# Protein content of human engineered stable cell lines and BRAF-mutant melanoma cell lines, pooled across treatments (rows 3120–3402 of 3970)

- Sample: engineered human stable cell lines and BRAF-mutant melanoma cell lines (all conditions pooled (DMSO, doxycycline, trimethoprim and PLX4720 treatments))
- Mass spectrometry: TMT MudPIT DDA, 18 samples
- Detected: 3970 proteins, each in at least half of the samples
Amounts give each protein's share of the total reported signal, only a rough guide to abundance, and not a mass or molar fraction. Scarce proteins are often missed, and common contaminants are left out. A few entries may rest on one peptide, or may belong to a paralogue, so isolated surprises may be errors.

3120. BRF1 – Transcription factor IIIB 90 kDa subunit [22 ppm]
3121. RWDD4 – RWD domain-containing protein 4 [22 ppm]
3122. POLR2C – DNA-directed RNA polymerase II subunit RPB3 [22 ppm]
3123. EPSTI1 – Epithelial-stromal interaction protein 1 [22 ppm]
3124. KXD1 – KxDL motif-containing protein 1 [22 ppm]
3125. PRP4K – Serine/threonine-protein kinase PRP4 homolog [22 ppm]
3126. ZNHIT6 – Box C/D snoRNA protein 1 [22 ppm]
3127. CSNK2A1 – Casein kinase II subunit alpha [22 ppm]
3128. COQ3 – Ubiquinone biosynthesis O-methyltransferase, mitochondrial [22 ppm]
3129. TRMT2A – tRNA (uracil-5-)-methyltransferase homolog A [22 ppm]
3130. DHRS11 – Dehydrogenase/reductase SDR family member 11 [22 ppm]
3131. EXD2 – Exonuclease 3'-5' domain-containing protein 2 [22 ppm]
3132. GCLC – Glutamate--cysteine ligase catalytic subunit [22 ppm]
3133. CNOT9 – CCR4-NOT transcription complex subunit 9 [22 ppm]
3134. HNRNPLL – Heterogeneous nuclear ribonucleoprotein L-like [22 ppm]
3135. SCARB2 – Lysosome membrane protein 2 [22 ppm]
3136. TRRAP – Transformation/transcription domain-associated protein [22 ppm]
3137. ANKS1A – Ankyrin repeat and SAM domain-containing protein 1A [22 ppm]
3138. MSRA – Mitochondrial peptide methionine sulfoxide reductase [22 ppm]
3139. LMAN2L – VIP36-like protein [22 ppm]
3140. BOP1 – Ribosome biogenesis protein BOP1 [22 ppm]
3141. NOP10 – H/ACA ribonucleoprotein complex subunit 3 [22 ppm]
3142. STAT3 – Signal transducer and activator of transcription 3 [22 ppm]
3143. LMO7 – LIM domain only protein 7 [22 ppm]
3144. PGRMC2 – Membrane-associated progesterone receptor component 2 [22 ppm]
3145. BET1L – BET1-like protein [22 ppm]
3146. PTPN12 – Tyrosine-protein phosphatase non-receptor type 12 [22 ppm]
3147. GABARAPL2 – Gamma-aminobutyric acid receptor-associated protein-like 2 [22 ppm]
3148. WDR6 – tRNA (34-2'-O)-methyltransferase regulator WDR6 [22 ppm]
3149. SPAG7 – Sperm-associated antigen 7 [21 ppm]
3150. POLR3F – DNA-directed RNA polymerase III subunit RPC6 [21 ppm]
3151. DLG1 – Disks large homolog 1 [21 ppm]
3152. EMC8 – ER membrane protein complex subunit 8 [21 ppm]
3153. TIMM29 – Mitochondrial import inner membrane translocase subunit Tim29 [21 ppm]
3154. TNRC6B – Trinucleotide repeat-containing gene 6B protein [21 ppm]
3155. CDH2 – Cadherin-2 [21 ppm]
3156. SREK1 – Splicing regulatory glutamine/lysine-rich protein 1 [21 ppm]
3157. SUZ12 – Polycomb protein SUZ12 [21 ppm]
3158. PSME4 – Proteasome activator complex subunit 4 [21 ppm]
3159. WASHC3 – WASH complex subunit 3 [21 ppm]
3160. CBL – E3 ubiquitin-protein ligase CBL [21 ppm]
3161. MRPL32 – Large ribosomal subunit protein bL32m [21 ppm]
3162. CENPB – Major centromere autoantigen B [21 ppm]
3163. GCA – Grancalcin [21 ppm]
3164. DSN1 – Kinetochore-associated protein DSN1 homolog [21 ppm]
3165. AP2S1 – AP-2 complex subunit sigma [21 ppm]
3166. DGCR8 – Microprocessor complex subunit DGCR8 [21 ppm]
3167. AUP1 – Lipid droplet-regulating VLDL assembly factor AUP1 [21 ppm]
3168. SMN1 – Survival motor neuron protein [21 ppm]
3169. RPP30 – Ribonuclease P protein subunit p30 [21 ppm]
3170. NUSAP1 – Nucleolar and spindle-associated protein 1 [21 ppm]
3171. USP36 – Ubiquitin carboxyl-terminal hydrolase 36 [21 ppm]
3172. RIOK3 – Serine/threonine-protein kinase RIO3 [21 ppm]
3173. PLK1 – Serine/threonine-protein kinase PLK1 [21 ppm]
3174. CAMSAP1 – Calmodulin-regulated spectrin-associated protein 1 [21 ppm]
3175. AP3S2 – AP-3 complex subunit sigma-2 [21 ppm]
3176. KIF13A – Kinesin-like protein KIF13A [21 ppm]
3177. CAMK4 – Calcium/calmodulin-dependent protein kinase type IV [21 ppm]
3178. MYO5A – Unconventional myosin-Va [21 ppm]
3179. PLXNB2 – Plexin-B2 [21 ppm]
3180. SCLY – Selenocysteine lyase [21 ppm]
3181. WWP2 – NEDD4-like E3 ubiquitin-protein ligase WWP2 [21 ppm]
3182. COMMD7 – COMM domain-containing protein 7 [21 ppm]
3183. DIS3L2 – DIS3-like exonuclease 2 [21 ppm]
3184. PHF6 – PHD finger protein 6 [21 ppm]
3185. RPRD1B – Regulation of nuclear pre-mRNA domain-containing protein 1B [21 ppm]
3186. PRKCA – Protein kinase C alpha type [21 ppm]
3187. TERF2 – Telomeric repeat-binding factor 2 [21 ppm]
3188. LSR – Lipolysis-stimulated lipoprotein receptor [21 ppm]
3189. SEPTIN8 – Septin-8 [20 ppm]
3190. SNX18 – Sorting nexin-18 [20 ppm]
3191. FRG1 – Protein FRG1 [20 ppm]
3192. NCOA7 – Nuclear receptor coactivator 7 [20 ppm]
3193. MTMR2 – Phosphatidylinositol-3,5-bisphosphate 3-phosphatase MTMR2 [20 ppm]
3194. ARL15 – ADP-ribosylation factor-like protein 15 [20 ppm]
3195. PPP2R5E – Serine/threonine-protein phosphatase 2A 56 kDa regulatory subunit epsilon isoform [20 ppm]
3196. VMA22 – Vacuolar ATPase assembly protein VMA22 [20 ppm]
3197. ODR4 – Protein odr-4 homolog [20 ppm]
3198. NEK9 – Serine/threonine-protein kinase Nek9 [20 ppm]
3199. SGPP1 – Sphingosine-1-phosphate phosphatase 1 [20 ppm]
3200. CLU – Clusterin [20 ppm]
3201. NR3C1 – Glucocorticoid receptor [20 ppm]
3202. TRUB1 – Pseudouridylate synthase TRUB1 [20 ppm]
3203. RALY – RNA-binding protein Raly [20 ppm]
3204. OR4K3 – Olfactory receptor 4K3 [20 ppm]
3205. SHISA2 – Protein shisa-2 homolog [20 ppm]
3206. FHL2 – Four and a half LIM domains protein 2 [20 ppm]
3207. NDUFB7 – NADH dehydrogenase [ubiquinone] 1 beta subcomplex subunit 7 [20 ppm]
3208. SPG21 – Maspardin [20 ppm]
3209. SCPEP1 – Retinoid-inducible serine carboxypeptidase [20 ppm]
3210. FBXW12 – F-box/WD repeat-containing protein 12 [20 ppm]
3211. SETD7 – Histone-lysine N-methyltransferase SETD7 [20 ppm]
3212. PRPH – Peripherin [20 ppm]
3213. CTBP1 – C-terminal-binding protein 1 [20 ppm]
3214. TOMM7 – Mitochondrial import receptor subunit TOM7 homolog [20 ppm]
3215. NEDD1 – Protein NEDD1 [20 ppm]
3216. STXBP4 – Syntaxin-binding protein 4 [20 ppm]
3217. WDR43 – WD repeat-containing protein 43 [20 ppm]
3218. DDA1 – DET1- and DDB1-associated protein 1 [19 ppm]
3219. STK33 – Serine/threonine-protein kinase 33 [19 ppm]
3220. SYNDIG1 – Synapse differentiation-inducing gene protein 1 [19 ppm]
3221. TMEM259 – Membralin [19 ppm]
3222. CNN2 – Calponin-2 [19 ppm]
3223. MLLT11 – Protein AF1q [19 ppm]
3224. PCK2 – Phosphoenolpyruvate carboxykinase [GTP], mitochondrial [19 ppm]
3225. GINS2 – DNA replication complex GINS protein PSF2 [19 ppm]
3226. BRMS1L – Breast cancer metastasis-suppressor 1-like protein [19 ppm]
3227. INTS3 – Integrator complex subunit 3 [19 ppm]
3228. ATXN7L3B – Ataxin-7-like protein 3B [19 ppm]
3229. NVL – Nuclear valosin-containing protein-like [19 ppm]
3230. SDHAF3 – Succinate dehydrogenase assembly factor 3, mitochondrial [19 ppm]
3231. TACC1 – Transforming acidic coiled-coil-containing protein 1 [19 ppm]
3232. FASTKD2 – FAST kinase domain-containing protein 2, mitochondrial [19 ppm]
3233. IFT25 – Intraflagellar transport protein 25 homolog [19 ppm]
3234. MICU2 – Calcium uptake protein 2, mitochondrial [19 ppm]
3235. GINS1 – DNA replication complex GINS protein PSF1 [19 ppm]
3236. WDR36 – WD repeat-containing protein 36 [19 ppm]
3237. FTSJ1 – tRNA (cytidine(32)/guanosine(34)-2'-O)-methyltransferase [19 ppm]
3238. DGLUCY – D-glutamate cyclase, mitochondrial [19 ppm]
3239. GAMT – Guanidinoacetate N-methyltransferase [19 ppm]
3240. MNS1 – Meiosis-specific nuclear structural protein 1 [19 ppm]
3241. ACTG2 – Actin, gamma-enteric smooth muscle [19 ppm]
3242. NEK7 – Serine/threonine-protein kinase Nek7 [19 ppm]
3243. ABRAXAS1 – BRCA1-A complex subunit Abraxas 1 [19 ppm]
3244. IFT46 – Intraflagellar transport protein 46 homolog [19 ppm]
3245. UIMC1 – BRCA1-A complex subunit RAP80 [19 ppm]
3246. INTS10 – Integrator complex subunit 10 [19 ppm]
3247. ITGAV – Integrin alpha-V [19 ppm]
3248. SFSWAP – Splicing factor, suppressor of white-apricot homolog [19 ppm]
3249. NDUFB3 – NADH dehydrogenase [ubiquinone] 1 beta subcomplex subunit 3 [19 ppm]
3250. RMDN3 – Regulator of microtubule dynamics protein 3 [19 ppm]
3251. PRPF38B – Pre-mRNA-splicing factor 38B [19 ppm]
3252. NT5C – 5'(3')-deoxyribonucleotidase, cytosolic type [19 ppm]
3253. CD320 – CD320 antigen [19 ppm]
3254. UBE2Q1 – Ubiquitin-conjugating enzyme E2 Q1 [19 ppm]
3255. SERPINB1 – Leukocyte elastase inhibitor [19 ppm]
3256. PARD3 – Partitioning defective 3 homolog [19 ppm]
3257. BCAR3 – Breast cancer anti-estrogen resistance protein 3 [19 ppm]
3258. MSTO1 – Protein misato homolog 1 [19 ppm]
3259. FANCD2 – Fanconi anemia group D2 protein [19 ppm]
3260. ARMT1 – Damage-control phosphatase ARMT1 [18 ppm]
3261. TBC1D4 – TBC1 domain family member 4 [18 ppm]
3262. CENPQ – Centromere protein Q [18 ppm]
3263. ERCC4 – DNA repair endonuclease XPF [18 ppm]
3264. GNA14 – Guanine nucleotide-binding protein subunit alpha-14 [18 ppm]
3265. DEGS1 – Sphingolipid delta(4)-desaturase DES1 [18 ppm]
3266. GLB1L2 – Beta-galactosidase-1-like protein 2 [18 ppm]
3267. RAB12 – Ras-related protein Rab-12 [18 ppm]
3268. DHPS – Deoxyhypusine synthase [18 ppm]
3269. NUDT3 – Diphosphoinositol polyphosphate phosphohydrolase 1 [18 ppm]
3270. ELP4 – Elongator complex protein 4 [18 ppm]
3271. PRORP – Mitochondrial ribonuclease P catalytic subunit [18 ppm]
3272. FAM83G – Protein FAM83G [18 ppm]
3273. RBM47 – RNA-binding protein 47 [18 ppm]
3274. GPATCH1 – G patch domain-containing protein 1 [18 ppm]
3275. XAB2 – Pre-mRNA-splicing factor SYF1 [18 ppm]
3276. SBNO2 – Protein strawberry notch homolog 2 [18 ppm]
3277. DNAJC17 – DnaJ homolog subfamily C member 17 [18 ppm]
3278. TUBGCP4 – Gamma-tubulin complex component 4 [18 ppm]
3279. ATL3 – Atlastin-3 [18 ppm]
3280. FAM184B – Protein FAM184B [18 ppm]
3281. PMF1 – Polyamine-modulated factor 1 [18 ppm]
3282. ARV1 – Protein ARV1 [18 ppm]
3283. CDK13 – Cyclin-dependent kinase 13 [18 ppm]
3284. RAB6B – Ras-related protein Rab-6B [18 ppm]
3285. SLIT3 – Slit homolog 3 protein [18 ppm]
3286. FKBP11 – Peptidyl-prolyl cis-trans isomerase FKBP11 [18 ppm]
3287. XPO4 – Exportin-4 [18 ppm]
3288. PATL1 – Protein PAT1 homolog 1 [18 ppm]
3289. MINDY3 – Ubiquitin carboxyl-terminal hydrolase MINDY-3 [18 ppm]
3290. FRA10AC1 – Protein FRA10AC1 [18 ppm]
3291. UBAC2 – Ubiquitin-associated domain-containing protein 2 [18 ppm]
3292. ACAP2 – Arf-GAP with coiled-coil, ANK repeat and PH domain-containing protein 2 [18 ppm]
3293. RLIG1 – RNA ligase 1 [18 ppm]
3294. CTU2 – Cytoplasmic tRNA 2-thiolation protein 2 [18 ppm]
3295. LRRC41 – Leucine-rich repeat-containing protein 41 [18 ppm]
3296. PHRF1 – PHD and RING finger domain-containing protein 1 [18 ppm]
3297. SIN3A – Paired amphipathic helix protein Sin3a [18 ppm]
3298. TAMM41 – Phosphatidate cytidylyltransferase, mitochondrial [18 ppm]
3299. PWWP2A – PWWP domain-containing protein 2A [18 ppm]
3300. MTX3 – Metaxin-3 [18 ppm]
3301. MAEA – E3 ubiquitin-protein transferase MAEA [17 ppm]
3302. MACROD1 – ADP-ribose glycohydrolase MACROD1 [17 ppm]
3303. TMED7 – Transmembrane emp24 domain-containing protein 7 [17 ppm]
3304. GNAI1 – Guanine nucleotide-binding protein G(i) subunit alpha-1 [17 ppm]
3305. AKAP1 – A-kinase anchor protein 1, mitochondrial [17 ppm]
3306. CD55 – Complement decay-accelerating factor [17 ppm]
3307. MAP2K3 – Dual specificity mitogen-activated protein kinase kinase 3 [17 ppm]
3308. PCYOX1 – Prenylcysteine oxidase 1 [17 ppm]
3309. CA8 – Carbonic anhydrase-related protein [17 ppm]
3310. LEO1 – RNA polymerase-associated protein LEO1 [17 ppm]
3311. CHMP4A – Charged multivesicular body protein 4a [17 ppm]
3312. MSI1 – RNA-binding protein Musashi homolog 1 [17 ppm]
3313. MEAF6 – Chromatin modification-related protein MEAF6 [17 ppm]
3314. ARHGEF6 – Rho guanine nucleotide exchange factor 6 [17 ppm]
3315. OTUD7B – OTU domain-containing protein 7B [17 ppm]
3316. ASS1 – Argininosuccinate synthase [17 ppm]
3317. SMARCA2 – SWI/SNF-related matrix-associated actin-dependent regulator of chromatin subfamily A member 2 [17 ppm]
3318. CHD5 – Chromodomain-helicase-DNA-binding protein 5 [17 ppm]
3319. SNX30 – Sorting nexin-30 [17 ppm]
3320. SPAST – Spastin [17 ppm]
3321. DDX59 – Probable ATP-dependent RNA helicase DDX59 [17 ppm]
3322. ENDOG – Endonuclease G, mitochondrial [17 ppm]
3323. ZMYM2 – Zinc finger MYM-type protein 2 [17 ppm]
3324. NCBP1 – Nuclear cap-binding protein subunit 1 [17 ppm]
3325. WARS2 – Tryptophan--tRNA ligase, mitochondrial [17 ppm]
3326. ATG12 – Ubiquitin-like protein ATG12 [17 ppm]
3327. SNRNP40 – U5 small nuclear ribonucleoprotein 40 kDa protein [17 ppm]
3328. RBFOX2 – RNA binding protein fox-1 homolog 2 [17 ppm]
3329. USP19 – Ubiquitin carboxyl-terminal hydrolase 19 [17 ppm]
3330. HAUS4 – HAUS augmin-like complex subunit 4 [17 ppm]
3331. FOXC1 – Forkhead box protein C1 [17 ppm]
3332. ZC3H13 – Zinc finger CCCH domain-containing protein 13 [17 ppm]
3333. ALG5 – Dolichyl-phosphate beta-glucosyltransferase [17 ppm]
3334. GNB1L – Guanine nucleotide-binding protein subunit beta-like protein 1 [17 ppm]
3335. SLC35F6 – Solute carrier family 35 member F6 [16 ppm]
3336. PPP1R21 – Protein phosphatase 1 regulatory subunit 21 [16 ppm]
3337. RBM15B – Putative RNA-binding protein 15B [16 ppm]
3338. LSM5 – U6 snRNA-associated Sm-like protein LSm5 [16 ppm]
3339. COPS6 – COP9 signalosome complex subunit 6 [16 ppm]
3340. ERI3 – ERI1 exoribonuclease 3 [16 ppm]
3341. TRIOBP – TRIO and F-actin-binding protein [16 ppm]
3342. SPTY2D1 – Protein SPT2 homolog [16 ppm]
3343. FBXO28 – F-box only protein 28 [16 ppm]
3344. NDRG3 – Protein NDRG3 [16 ppm]
3345. NT5DC2 – 5'-nucleotidase domain-containing protein 2 [16 ppm]
3346. MOV10 – Helicase MOV-10 [16 ppm]
3347. DDX49 – Probable ATP-dependent RNA helicase DDX49 [16 ppm]
3348. PTP4A2 – Protein tyrosine phosphatase type IVA 2 [16 ppm]
3349. HLA-B – HLA class I histocompatibility antigen, B alpha chain [16 ppm]
3350. OSBPL6 – Oxysterol-binding protein-related protein 6 [16 ppm]
3351. ADAM9 – Disintegrin and metalloproteinase domain-containing protein 9 [16 ppm]
3352. CHAMP1 – Chromosome alignment-maintaining phosphoprotein 1 [16 ppm]
3353. SPOUT1 – 28S rRNA (uridine-N(3))-methyltransferase [16 ppm]
3354. NOMO1 – BOS complex subunit NOMO1 [16 ppm]
3355. GPR179 – Probable G-protein coupled receptor 179 [16 ppm]
3356. VPS18 – Vacuolar protein sorting-associated protein 18 homolog [16 ppm]
3357. KCTD5 – BTB/POZ domain-containing protein KCTD5 [16 ppm]
3358. PPP6R2 – Serine/threonine-protein phosphatase 6 regulatory subunit 2 [16 ppm]
3359. GATAD2B – Transcriptional repressor p66-beta [16 ppm]
3360. COX16 – Cytochrome c oxidase assembly protein COX16 homolog, mitochondrial [16 ppm]
3361. DNAJB14 – DnaJ homolog subfamily B member 14 [16 ppm]
3362. CCNL1 – Cyclin-L1 [16 ppm]
3363. ESPL1 – Separin [16 ppm]
3364. ATPAF1 – ATP synthase mitochondrial F1 complex assembly factor 1 [16 ppm]
3365. PHKA1 – Phosphorylase b kinase regulatory subunit alpha, skeletal muscle isoform [16 ppm]
3366. TCP11L1 – T-complex protein 11-like protein 1 [16 ppm]
3367. SOAT1 – Sterol O-acyltransferase 1 [16 ppm]
3368. STAM2 – Signal transducing adapter molecule 2 [16 ppm]
3369. CALCOCO1 – Calcium-binding and coiled-coil domain-containing protein 1 [16 ppm]
3370. CAV1 – Caveolin-1 [16 ppm]
3371. FAM120B – Constitutive coactivator of peroxisome proliferator-activated receptor gamma [16 ppm]
3372. P3H4 – Endoplasmic reticulum protein SC65 [16 ppm]
3373. MKRN2 – E3 ubiquitin-protein ligase makorin-2 [16 ppm]
3374. KIF15 – Kinesin-like protein KIF15 [16 ppm]
3375. AGTRAP – Type-1 angiotensin II receptor-associated protein [16 ppm]
3376. ZFP36L2 – mRNA decay activator protein ZFP36L2 [16 ppm]
3377. TRIM11 – E3 ubiquitin-protein ligase TRIM11 [16 ppm]
3378. SLC27A2 – Long-chain fatty acid transport protein 2 [16 ppm]
3379. CD59 – CD59 glycoprotein [15 ppm]
3380. GNG12 – Guanine nucleotide-binding protein G(I)/G(S)/G(O) subunit gamma-12 [15 ppm]
3381. MPC2 – Mitochondrial pyruvate carrier 2 [15 ppm]
3382. PKMYT1 – Membrane-associated tyrosine- and threonine-specific cdc2-inhibitory kinase [15 ppm]
3383. ARID3B – AT-rich interactive domain-containing protein 3B [15 ppm]
3384. ABCC1 – Multidrug resistance-associated protein 1 [15 ppm]
3385. GOLGA1 – Golgin subfamily A member 1 [15 ppm]
3386. EYA3 – Protein phosphatase EYA3 [15 ppm]
3387. BDH2 – Dehydrogenase/reductase SDR family member 6 [15 ppm]
3388. SASH1 – SAM and SH3 domain-containing protein 1 [15 ppm]
3389. ARHGAP35 – Rho GTPase-activating protein 35 [15 ppm]
3390. HPS6 – BLOC-2 complex member HPS6 [15 ppm]
3391. TTC38 – Tetratricopeptide repeat protein 38 [15 ppm]
3392. ENPP4 – Bis(5'-adenosyl)-triphosphatase ENPP4 [15 ppm]
3393. NOL8 – Nucleolar protein 8 [15 ppm]
3394. UTP3 – Something about silencing protein 10 [15 ppm]
3395. HIP1R – Huntingtin-interacting protein 1-related protein [15 ppm]
3396. UBE2J1 – Ubiquitin-conjugating enzyme E2 J1 [15 ppm]
3397. MARS2 – Methionine--tRNA ligase, mitochondrial [15 ppm]
3398. PPP4C – Serine/threonine-protein phosphatase 4 catalytic subunit [15 ppm]
3399. ORMDL3 – ORM1-like protein 3 [15 ppm]
3400. FARP2 – FERM, ARHGEF and pleckstrin domain-containing protein 2 [15 ppm]
3401. LGALSL – Galectin-related protein [15 ppm]
3402. PEX3 – Peroxisomal biogenesis factor 3 [15 ppm]